**XP_020949999.1 (talin-2 isoform X6) in Sus scrofa**

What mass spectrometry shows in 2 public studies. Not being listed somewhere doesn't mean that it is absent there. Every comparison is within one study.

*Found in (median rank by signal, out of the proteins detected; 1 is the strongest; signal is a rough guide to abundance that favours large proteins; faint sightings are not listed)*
- skeletal muscle (thigh) — rank 530 of 1700 (1 study)
- skeletal muscle (upper arm) — rank 570 of 1600 (1 study)
- skeletal muscle — rank 640 of 1800 (2 studies, 510 to 760)